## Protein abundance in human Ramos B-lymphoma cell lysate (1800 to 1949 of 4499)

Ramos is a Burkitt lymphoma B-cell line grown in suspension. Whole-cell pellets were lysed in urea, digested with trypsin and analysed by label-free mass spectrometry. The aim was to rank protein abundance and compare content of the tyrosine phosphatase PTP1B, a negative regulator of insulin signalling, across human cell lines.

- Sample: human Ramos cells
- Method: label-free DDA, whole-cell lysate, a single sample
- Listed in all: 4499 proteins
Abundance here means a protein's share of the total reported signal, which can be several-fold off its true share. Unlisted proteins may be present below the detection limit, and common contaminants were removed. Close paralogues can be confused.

{"Gene": "NLE1", "Accession": "Q9NVX2", "Name": "Notchless protein homolog 1", "Amount (ppm)": 46}
{"Gene": "CWC15", "Accession": "Q9P013", "Name": "Spliceosome-associated protein CWC15 homolog", "Amount (ppm)": 46}
{"Gene": "ACAA1", "Accession": "P09110", "Name": "3-ketoacyl-CoA thiolase, peroxisomal", "Amount (ppm)": 46}
{"Gene": "ACSS1", "Accession": "Q9NUB1", "Name": "Acetyl-coenzyme A synthetase 2-like, mitochondrial", "Amount (ppm)": 46}
{"Gene": "IGHD", "Accession": "P01880", "Name": "Immunoglobulin heavy constant delta", "Amount (ppm)": 46}
{"Gene": "LYPLA2", "Accession": "O95372", "Name": "Acyl-protein thioesterase 2", "Amount (ppm)": 46}
{"Gene": "SDAD1", "Accession": "Q9NVU7", "Name": "Protein SDA1 homolog", "Amount (ppm)": 46}
{"Gene": "DNASE2", "Accession": "O00115", "Name": "Deoxyribonuclease-2-alpha", "Amount (ppm)": 46}
{"Gene": "MRPL22", "Accession": "Q9NWU5", "Name": "Large ribosomal subunit protein uL22m", "Amount (ppm)": 46}
{"Gene": "GLG1", "Accession": "Q92896", "Name": "Golgi apparatus protein 1", "Amount (ppm)": 46}
{"Gene": "OPA1", "Accession": "O60313", "Name": "Dynamin-like GTPase OPA1, mitochondrial", "Amount (ppm)": 46}
{"Gene": "NUP98", "Accession": "P52948", "Name": "Nuclear pore complex protein Nup98-Nup96", "Amount (ppm)": 46}
{"Gene": "UBE2V1", "Accession": "Q13404", "Name": "Ubiquitin-conjugating enzyme E2 variant 1", "Amount (ppm)": 46}
{"Gene": "EVL", "Accession": "Q9UI08", "Name": "Ena/VASP-like protein", "Amount (ppm)": 46}
{"Gene": "CAST", "Accession": "P20810", "Name": "Calpastatin", "Amount (ppm)": 46}
{"Gene": "MRM1", "Accession": "Q6IN84", "Name": "rRNA methyltransferase 1, mitochondrial", "Amount (ppm)": 46}
{"Gene": "PALD1", "Accession": "Q9ULE6", "Name": "Paladin", "Amount (ppm)": 46}
{"Gene": "CKB", "Accession": "P12277", "Name": "Creatine kinase B-type", "Amount (ppm)": 46}
{"Gene": "THOC5", "Accession": "Q13769", "Name": "THO complex subunit 5", "Amount (ppm)": 46}
{"Gene": "TMA16", "Accession": "Q96EY4", "Name": "Translation machinery-associated protein 16", "Amount (ppm)": 46}
{"Gene": "LACTB2", "Accession": "Q53H82", "Name": "Endoribonuclease LACTB2", "Amount (ppm)": 46}
{"Gene": "LIG3", "Accession": "P49916", "Name": "DNA ligase 3", "Amount (ppm)": 46}
{"Gene": "GLA", "Accession": "P06280", "Name": "Alpha-galactosidase A", "Amount (ppm)": 46}
{"Gene": "C9orf78", "Accession": "Q9NZ63", "Name": "Splicing factor C9orf78", "Amount (ppm)": 46}
{"Gene": "LRWD1", "Accession": "Q9UFC0", "Name": "Leucine-rich repeat and WD repeat-containing protein 1", "Amount (ppm)": 45}
{"Gene": "UBR4", "Accession": "Q5T4S7", "Name": "E3 ubiquitin-protein ligase UBR4", "Amount (ppm)": 45}
{"Gene": "TIFA", "Accession": "Q96CG3", "Name": "TRAF-interacting protein with FHA domain-containing protein A", "Amount (ppm)": 45}
{"Gene": "COPG2", "Accession": "Q9UBF2", "Name": "Coatomer subunit gamma-2", "Amount (ppm)": 45}
{"Gene": "PFDN1", "Accession": "O60925", "Name": "Prefoldin subunit 1", "Amount (ppm)": 45}
{"Gene": "ITGB1", "Accession": "P05556", "Name": "Integrin beta-1", "Amount (ppm)": 45}
{"Gene": "ZPR1", "Accession": "O75312", "Name": "Zinc finger protein ZPR1", "Amount (ppm)": 45}
{"Gene": "LAS1L", "Accession": "Q9Y4W2", "Name": "Ribosomal biogenesis protein LAS1L", "Amount (ppm)": 45}
{"Gene": "NOMO3", "Accession": "P69849", "Name": "BOS complex subunit NOMO3", "Amount (ppm)": 45}
{"Gene": "MYEF2", "Accession": "Q9P2K5", "Name": "Myelin expression factor 2", "Amount (ppm)": 45}
{"Gene": "DDI2", "Accession": "Q5TDH0", "Name": "Protein DDI1 homolog 2", "Amount (ppm)": 45}
{"Gene": "CRLF3", "Accession": "Q8IUI8", "Name": "Cytokine receptor-like factor 3", "Amount (ppm)": 45}
{"Gene": "OXSR1", "Accession": "O95747", "Name": "Serine/threonine-protein kinase OSR1", "Amount (ppm)": 45}
{"Gene": "NFKB1", "Accession": "P19838", "Name": "Nuclear factor NF-kappa-B p105 subunit", "Amount (ppm)": 45}
{"Gene": "AQR", "Accession": "O60306", "Name": "RNA helicase aquarius", "Amount (ppm)": 45}
{"Gene": "PHAX", "Accession": "Q9H814", "Name": "Phosphorylated adapter RNA export protein", "Amount (ppm)": 45}
{"Gene": "DYNLT1", "Accession": "P63172", "Name": "Dynein light chain Tctex-type 1", "Amount (ppm)": 45}
{"Gene": "EXOSC7", "Accession": "Q15024", "Name": "Exosome complex component RRP42", "Amount (ppm)": 45}
{"Gene": "GMPPB", "Accession": "Q9Y5P6", "Name": "Mannose-1-phosphate guanylyltransferase catalytic subunit beta", "Amount (ppm)": 45}
{"Gene": "TRMT61A", "Accession": "Q96FX7", "Name": "tRNA (adenine(58)-N(1))-methyltransferase catalytic subunit TRMT61A", "Amount (ppm)": 45}
{"Gene": "CTBP1", "Accession": "Q13363", "Name": "C-terminal-binding protein 1", "Amount (ppm)": 45}
{"Gene": "NUCKS1", "Accession": "Q9H1E3", "Name": "Nuclear ubiquitous casein and cyclin-dependent kinase substrate 1", "Amount (ppm)": 45}
{"Gene": "ANKFY1", "Accession": "Q9P2R3", "Name": "Rabankyrin-5", "Amount (ppm)": 45}
{"Gene": "NUDT1", "Accession": "P36639", "Name": "Oxidized purine nucleoside triphosphate hydrolase", "Amount (ppm)": 45}
{"Gene": "REXO2", "Accession": "Q9Y3B8", "Name": "Oligoribonuclease, mitochondrial", "Amount (ppm)": 44}
{"Gene": "COPS7B", "Accession": "Q9H9Q2", "Name": "COP9 signalosome complex subunit 7b", "Amount (ppm)": 44}
{"Gene": "RWDD1", "Accession": "Q9H446", "Name": "RWD domain-containing protein 1", "Amount (ppm)": 44}
{"Gene": "EIF2D", "Accession": "P41214", "Name": "Eukaryotic translation initiation factor 2D", "Amount (ppm)": 44}
{"Gene": "MMUT", "Accession": "P22033", "Name": "Methylmalonyl-CoA mutase, mitochondrial", "Amount (ppm)": 44}
{"Gene": "DCAF7", "Accession": "P61962", "Name": "DDB1- and CUL4-associated factor 7", "Amount (ppm)": 44}
{"Gene": "PSMG2", "Accession": "Q969U7", "Name": "Proteasome assembly chaperone 2", "Amount (ppm)": 44}
{"Gene": "MRPL53", "Accession": "Q96EL3", "Name": "Large ribosomal subunit protein mL53", "Amount (ppm)": 44}
{"Gene": "PREPL", "Accession": "Q4J6C6", "Name": "Prolyl endopeptidase-like", "Amount (ppm)": 44}
{"Gene": "SLC4A1AP", "Accession": "Q9BWU0", "Name": "Kanadaptin", "Amount (ppm)": 44}
{"Gene": "NUP54", "Accession": "Q7Z3B4", "Name": "Nucleoporin p54", "Amount (ppm)": 44}
{"Gene": "RCN2", "Accession": "Q14257", "Name": "Reticulocalbin-2", "Amount (ppm)": 44}
{"Gene": "ADISSP", "Accession": "Q9GZN8", "Name": "Adipose-secreted signaling protein", "Amount (ppm)": 44}
{"Gene": "PITPNA", "Accession": "Q00169", "Name": "Phosphatidylinositol transfer protein alpha isoform", "Amount (ppm)": 44}
{"Gene": "PUDP", "Accession": "Q08623", "Name": "Pseudouridine-5'-phosphatase", "Amount (ppm)": 44}
{"Gene": "STOML2", "Accession": "Q9UJZ1", "Name": "Stomatin-like protein 2, mitochondrial", "Amount (ppm)": 44}
{"Gene": "PNPO", "Accession": "Q9NVS9", "Name": "Pyridoxine-5'-phosphate oxidase", "Amount (ppm)": 44}
{"Gene": "DHX16", "Accession": "O60231", "Name": "Pre-mRNA-splicing factor ATP-dependent RNA helicase DHX16", "Amount (ppm)": 43}
{"Gene": "NUP85", "Accession": "Q9BW27", "Name": "Nuclear pore complex protein Nup85", "Amount (ppm)": 43}
{"Gene": "RBM17", "Accession": "Q96I25", "Name": "Splicing factor 45", "Amount (ppm)": 43}
{"Gene": "HMOX2", "Accession": "P30519", "Name": "Heme oxygenase 2", "Amount (ppm)": 43}
{"Gene": "TIMM8B", "Accession": "Q9Y5J9", "Name": "Mitochondrial import inner membrane translocase subunit Tim8 B", "Amount (ppm)": 43}
{"Gene": "DUS3L", "Accession": "Q96G46", "Name": "tRNA-dihydrouridine(47) synthase [NAD(P)(+)]-like", "Amount (ppm)": 43}
{"Gene": "NUP133", "Accession": "Q8WUM0", "Name": "Nuclear pore complex protein Nup133", "Amount (ppm)": 43}
{"Gene": "NUP205", "Accession": "Q92621", "Name": "Nuclear pore complex protein Nup205", "Amount (ppm)": 43}
{"Gene": "EZH2", "Accession": "Q15910", "Name": "Histone-lysine N-methyltransferase EZH2", "Amount (ppm)": 43}
{"Gene": "FAM3C", "Accession": "Q92520", "Name": "Protein FAM3C", "Amount (ppm)": 43}
{"Gene": "NIPSNAP2", "Accession": "O75323", "Name": "Protein NipSnap homolog 2", "Amount (ppm)": 43}
{"Gene": "MGMT", "Accession": "P16455", "Name": "Methylated-DNA--protein-cysteine methyltransferase", "Amount (ppm)": 43}
{"Gene": "GTF2E2", "Accession": "P29084", "Name": "Transcription initiation factor IIE subunit beta", "Amount (ppm)": 43}
{"Gene": "MCMBP", "Accession": "Q9BTE3", "Name": "Mini-chromosome maintenance complex-binding protein", "Amount (ppm)": 43}
{"Gene": "DPY30", "Accession": "Q9C005", "Name": "Protein dpy-30 homolog", "Amount (ppm)": 43}
{"Gene": "UTP18", "Accession": "Q9Y5J1", "Name": "U3 small nucleolar RNA-associated protein 18 homolog", "Amount (ppm)": 43}
{"Gene": "NMD3", "Accession": "Q96D46", "Name": "60S ribosomal export protein NMD3", "Amount (ppm)": 43}
{"Gene": "TMED8", "Accession": "Q6PL24", "Name": "Protein TMED8", "Amount (ppm)": 43}
{"Gene": "DHX38", "Accession": "Q92620", "Name": "Pre-mRNA-splicing factor ATP-dependent RNA helicase PRP16", "Amount (ppm)": 43}
{"Gene": "POLA1", "Accession": "P09884", "Name": "DNA polymerase alpha catalytic subunit", "Amount (ppm)": 42}
{"Gene": "CRK", "Accession": "P46108", "Name": "Adapter molecule crk", "Amount (ppm)": 42}
{"Gene": "GLYR1", "Accession": "Q49A26", "Name": "Cytokine-like nuclear factor N-PAC", "Amount (ppm)": 42}
{"Gene": "DYNLL2", "Accession": "Q96FJ2", "Name": "Dynein light chain 2, cytoplasmic", "Amount (ppm)": 42}
{"Gene": "CC2D1A", "Accession": "Q6P1N0", "Name": "Coiled-coil and C2 domain-containing protein 1A", "Amount (ppm)": 42}
{"Gene": "GNL2", "Accession": "Q13823", "Name": "Nucleolar GTP-binding protein 2", "Amount (ppm)": 42}
{"Gene": "HDDC2", "Accession": "Q7Z4H3", "Name": "5'-deoxynucleotidase HDDC2", "Amount (ppm)": 42}
{"Gene": "PRRC1", "Accession": "Q96M27", "Name": "Protein PRRC1", "Amount (ppm)": 42}
{"Gene": "TIMM8A", "Accession": "O60220", "Name": "Mitochondrial import inner membrane translocase subunit Tim8 A", "Amount (ppm)": 42}
{"Gene": "TRMT1L", "Accession": "Q7Z2T5", "Name": "tRNA (guanine(27)-N(2))-dimethyltransferase", "Amount (ppm)": 42}
{"Gene": "GPKOW", "Accession": "Q92917", "Name": "G-patch domain and KOW motifs-containing protein", "Amount (ppm)": 42}
{"Gene": "NRAS", "Accession": "P01111", "Name": "GTPase NRas", "Amount (ppm)": 42}
{"Gene": "CDK6", "Accession": "Q00534", "Name": "Cyclin-dependent kinase 6", "Amount (ppm)": 42}
{"Gene": "INTS13", "Accession": "Q9NVM9", "Name": "Integrator complex subunit 13", "Amount (ppm)": 42}
{"Gene": "MMS19", "Accession": "Q96T76", "Name": "MMS19 nucleotide excision repair protein homolog", "Amount (ppm)": 42}
{"Gene": "SMARCE1", "Accession": "Q969G3", "Name": "SWI/SNF-related matrix-associated actin-dependent regulator of chromatin subfamily E member 1", "Amount (ppm)": 42}
{"Gene": "RPL22L1", "Accession": "Q6P5R6", "Name": "Ribosomal protein eL22-like", "Amount (ppm)": 42}
{"Gene": "RAB5A", "Accession": "P20339", "Name": "Ras-related protein Rab-5A", "Amount (ppm)": 42}
{"Gene": "NFS1", "Accession": "Q9Y697", "Name": "Cysteine desulfurase", "Amount (ppm)": 42}
{"Gene": "CMSS1", "Accession": "Q9BQ75", "Name": "Protein CMSS1", "Amount (ppm)": 42}
{"Gene": "PIN4", "Accession": "Q9Y237", "Name": "Peptidyl-prolyl cis-trans isomerase NIMA-interacting 4", "Amount (ppm)": 42}
{"Gene": "PICALM", "Accession": "Q13492", "Name": "Phosphatidylinositol-binding clathrin assembly protein", "Amount (ppm)": 41}
{"Gene": "UFL1", "Accession": "O94874", "Name": "E3 UFM1-protein ligase 1", "Amount (ppm)": 41}
{"Gene": "PPP2R1B", "Accession": "P30154", "Name": "Serine/threonine-protein phosphatase 2A 65 kDa regulatory subunit A beta isoform", "Amount (ppm)": 41}
{"Gene": "CSNK1A1", "Accession": "P48729", "Name": "Casein kinase I isoform alpha", "Amount (ppm)": 41}
{"Gene": "CCDC47", "Accession": "Q96A33", "Name": "PAT complex subunit CCDC47", "Amount (ppm)": 41}
{"Gene": "TPM4", "Accession": "P67936", "Name": "Tropomyosin alpha-4 chain", "Amount (ppm)": 41}
{"Gene": "EXOSC4", "Accession": "Q9NPD3", "Name": "Exosome complex component RRP41", "Amount (ppm)": 41}
{"Gene": "GIGYF2", "Accession": "Q6Y7W6", "Name": "GRB10-interacting GYF protein 2", "Amount (ppm)": 41}
{"Gene": "GTPBP1", "Accession": "O00178", "Name": "GTP-binding protein 1", "Amount (ppm)": 41}
{"Gene": "MRPL23", "Accession": "Q16540", "Name": "Large ribosomal subunit protein uL23m", "Amount (ppm)": 41}
{"Gene": "NUP88", "Accession": "Q99567", "Name": "Nuclear pore complex protein Nup88", "Amount (ppm)": 41}
{"Gene": "NUMA1", "Accession": "Q14980", "Name": "Nuclear mitotic apparatus protein 1", "Amount (ppm)": 41}
{"Gene": "RBBP5", "Accession": "Q15291", "Name": "Retinoblastoma-binding protein 5", "Amount (ppm)": 41}
{"Gene": "EPN1", "Accession": "Q9Y6I3", "Name": "Epsin-1", "Amount (ppm)": 41}
{"Gene": "USP13", "Accession": "Q92995", "Name": "Ubiquitin carboxyl-terminal hydrolase 13", "Amount (ppm)": 41}
{"Gene": "ABI1", "Accession": "Q8IZP0", "Name": "Abl interactor 1", "Amount (ppm)": 41}
{"Gene": "RTF2", "Accession": "Q9BY42", "Name": "Replication termination factor 2", "Amount (ppm)": 41}
{"Gene": "DEPTOR", "Accession": "Q8TB45", "Name": "DEP domain-containing mTOR-interacting protein", "Amount (ppm)": 41}
{"Gene": "TBCC", "Accession": "Q15814", "Name": "Tubulin-specific chaperone C", "Amount (ppm)": 41}
{"Gene": "NKRF", "Accession": "O15226", "Name": "NF-kappa-B-repressing factor", "Amount (ppm)": 41}
{"Gene": "EFR3A", "Accession": "Q14156", "Name": "Protein EFR3 homolog A", "Amount (ppm)": 41}
{"Gene": "PEA15", "Accession": "Q15121", "Name": "Astrocytic phosphoprotein PEA-15", "Amount (ppm)": 41}
{"Gene": "DAXX", "Accession": "Q9UER7", "Name": "Death domain-associated protein 6", "Amount (ppm)": 41}
{"Gene": "XRCC1", "Accession": "P18887", "Name": "DNA repair protein XRCC1", "Amount (ppm)": 41}
{"Gene": "STAM", "Accession": "Q92783", "Name": "Signal transducing adapter molecule 1", "Amount (ppm)": 41}
{"Gene": "BUD23", "Accession": "O43709", "Name": "18S rRNA (guanine-N(7))-methyltransferase", "Amount (ppm)": 41}
{"Gene": "TBCD", "Accession": "Q9BTW9", "Name": "Tubulin-specific chaperone D", "Amount (ppm)": 40}
{"Gene": "ENY2", "Accession": "Q9NPA8", "Name": "Transcription and mRNA export factor ENY2", "Amount (ppm)": 40}
{"Gene": "C8orf33", "Accession": "Q9H7E9", "Name": "UPF0488 protein C8orf33", "Amount (ppm)": 40}
{"Gene": "ALDH6A1", "Accession": "Q02252", "Name": "Methylmalonate-semialdehyde/malonate-semialdehyde dehydrogenase [acylating], mitochondrial", "Amount (ppm)": 40}
{"Gene": "MRPS16", "Accession": "Q9Y3D3", "Name": "Small ribosomal subunit protein bS16m", "Amount (ppm)": 40}
{"Gene": "ENAH", "Accession": "Q8N8S7", "Name": "Protein enabled homolog", "Amount (ppm)": 40}
{"Gene": "MRPL54", "Accession": "Q6P161", "Name": "Large ribosomal subunit protein mL54", "Amount (ppm)": 40}
{"Gene": "GTF2B", "Accession": "Q00403", "Name": "Transcription initiation factor IIB", "Amount (ppm)": 40}
{"Gene": "POLRMT", "Accession": "O00411", "Name": "DNA-directed RNA polymerase, mitochondrial", "Amount (ppm)": 40}
{"Gene": "DIABLO", "Accession": "Q9NR28", "Name": "Diablo IAP-binding mitochondrial protein", "Amount (ppm)": 40}
{"Gene": "TM9SF2", "Accession": "Q99805", "Name": "Transmembrane 9 superfamily member 2", "Amount (ppm)": 40}
{"Gene": "GCHFR", "Accession": "P30047", "Name": "GTP cyclohydrolase 1 feedback regulatory protein", "Amount (ppm)": 40}
{"Gene": "NHLRC2", "Accession": "Q8NBF2", "Name": "NHL repeat-containing protein 2", "Amount (ppm)": 40}
{"Gene": "CD74", "Accession": "P04233", "Name": "HLA class II histocompatibility antigen gamma chain", "Amount (ppm)": 40}
{"Gene": "YTHDF3", "Accession": "Q7Z739", "Name": "YTH domain-containing family protein 3", "Amount (ppm)": 40}
{"Gene": "ACOX1", "Accession": "Q15067", "Name": "Peroxisomal acyl-coenzyme A oxidase 1", "Amount (ppm)": 40}
{"Gene": "POLR1A", "Accession": "O95602", "Name": "DNA-directed RNA polymerase I subunit RPA1", "Amount (ppm)": 40}
{"Gene": "POLR2I", "Accession": "P36954", "Name": "DNA-directed RNA polymerase II subunit RPB9", "Amount (ppm)": 40}
{"Gene": "PTRH2", "Accession": "Q9Y3E5", "Name": "Peptidyl-tRNA hydrolase 2, mitochondrial", "Amount (ppm)": 40}